Title: Streptomyces coelicolor SCO5405 – Transcriptional regulator

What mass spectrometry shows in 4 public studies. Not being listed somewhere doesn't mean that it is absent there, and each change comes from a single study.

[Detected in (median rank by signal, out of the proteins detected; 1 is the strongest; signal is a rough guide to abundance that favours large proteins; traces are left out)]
cultured cells | #740 of 1900 (4 studies, 320 to 1200)

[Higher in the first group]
strain 2H1A vs wild type [Streptomyces coelicolor colonies grown on SFM agar]: 1.6x (n=3)
strain 2H1I vs wild type [Streptomyces coelicolor colonies grown on SFM agar]: 3.1x (n=3)
strain 8H1B vs wild type [Streptomyces coelicolor colonies grown on SFM agar]: 1.9x (n=3)
strain 9H1A vs wild type [Streptomyces coelicolor colonies grown on SFM agar]: 3.2x (n=3)
strain 9H1B vs wild type [Streptomyces coelicolor colonies grown on SFM agar]: 2x (n=3)